# ANXA4 – Annexin A4, Sus scrofa

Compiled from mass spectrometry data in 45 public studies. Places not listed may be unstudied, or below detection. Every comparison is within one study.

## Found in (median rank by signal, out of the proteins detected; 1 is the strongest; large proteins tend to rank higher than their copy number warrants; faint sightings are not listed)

- endometrium; no. 15 of 5100 (1 study)
- ileal contents; no. 6 of 270 (1 study)
- proximal colon; no. 74 of 3500 (1 study)
- jejunum; no. 81 of 3500 (1 study)
- ileum; no. 89 of 3300 (1 study)
- jejunum; no. 74 of 1300 (1 study)
- distal colon; no. 120 of 3200 (1 study)
- pancreatic ductal organoids; no. 210 of 8300 (1 study)
- anterior pituitary cells; no. 200 of 6400 (1 study)
- duodenum; no. 160 of 3500 (1 study)
- jejunum (Sus scrofa domesticus with Porcine epidemic diarrhea virus); no. 110 of 1300 (1 study)
- lung; no. 160 of 2800 (2 studies, 90 to 230)
- bladder urothelium; no. 70 of 490 (1 study)
- stomach pylorus; no. 180 of 3000 (1 study)
- artery; no. 150 of 2100 (1 study)
- small intestine submucosa; no. 120 of 1300 (1 study)
- feces (microbial community with Sus scrofa domesticus); no. 45 of 160 (1 study)
- cecum; no. 240 of 3500 (1 study)
- airway leukocytes; no. 200 of 2400 (1 study)
- lung lower lobe; no. 250 of 3200 (1 study)
- lung upper lobe; no. 250 of 2900 (1 study)
- pancreas; no. 380 of 6500 (2 studies, 280 to 470)
- stomach fundus; no. 280 of 2400 (1 study)
- vocal fold; no. 240 of 1600 (1 study)
- lung; no. 410 of 4200 (2 studies, 290 to 530)
- fermented sausage (Sus scrofa with Lactococcus lactis); no. 300 of 1900 (1 study)
- IPEC-J2 cells; no. 360 of 2000 (1 study)
- articular cartilage; no. 190 of 520 (1 study)
- kidney; no. 490 of 3300 (1 study)
- breast; no. 400 of 2200 (1 study)
- IPEC-J2 cells (Sus scrofa with Salmonella enterica); no. 400 of 2100 (1 study)
- granulosa cells; no. 660 of 3700 (2 studies, 630 to 690)
- liver; no. 710 of 3700 (2 studies, 620 to 790)
- caudate nucleus; no. 840 of 5100 (1 study)
- peripheral blood mononuclear cells; no. 650 of 2800 (1 study)
- left atrium; no. 880 of 5200 (1 study)
- right atrium; no. 880 of 5200 (1 study)
- adenohypophysis; no. 640 of 2600 (1 study)
- liver; no. 500 of 1500 (1 study)
- pituitary gland; no. 1000 of 6400 (1 study)
- muscle satellite cells; no. 700 of 2700 (1 study)
- right ventricle; no. 1100 of 5000 (1 study)
- heart; no. 800 of 2400 (1 study)
- cerebral cortex; no. 1100 of 4600 (1 study)
- skeletal muscle; no. 850 of 2600 (2 studies, 720 to 980)
- left ventricle; no. 1300 of 5000 (1 study)
- heart; no. 750 of 1400 (1 study)
- heart left ventricle; no. 1200 of 3500 (1 study)
- longissimus dorsi muscle; no. 1600 of 5100 (1 study)
- skeletal muscle (thigh); no. 1000 of 1700 (1 study)
- skeletal muscle (upper arm); no. 1000 of 1600 (1 study)

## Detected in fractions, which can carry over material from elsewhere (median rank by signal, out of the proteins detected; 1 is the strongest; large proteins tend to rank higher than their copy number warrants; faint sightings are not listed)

- gastric parietal cells, stimulation-associated vesicles; no. 22 of 2400 (1 study)
- gastric parietal cells, tubulovesicles; no. 24 of 2400 (1 study)
- oviductal fluid, extracellular vesicles; no. 32 of 180 (1 study)
- seminal plasma, extracellular vesicles; no. 200 of 1700 (3 studies, 120 to 420)
- artery, decellularized extracellular matrix; no. 240 of 2400 (1 study)
- breast, decellularized extracellular matrix; no. 250 of 1300 (1 study)
- liver, microsomes; no. 360 of 1600 (1 study)

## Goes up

- born to hyperglycemic mothers vs born to normoglycemic mothers [liver of 3-day-old wild-type piglets]: 1.7x (n=9)
- DMD exon 52 deletion vs wild type, younger than 1 week [skeletal muscle of domestic pigs]: quantified only in DMD <1 week (n=4)

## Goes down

- PEDV infection vs uninfected control [jejunum of 7-day-old piglets]: 1.5x (n=7)
- postnatal day 28 vs adult [liver microsomes of Göttingen minipigs]: 1.8x (n=4)
- postnatal day 7 vs adult [liver microsomes of Göttingen minipigs]: 1.8x (n=4)
- postnatal day 3 vs adult [liver microsomes of Göttingen minipigs]: 1.7x (n=4)

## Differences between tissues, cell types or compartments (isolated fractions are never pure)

- jejunum vs proximal colon [gastrointestinal mucus of adult pig]: 1.5x higher (n=3)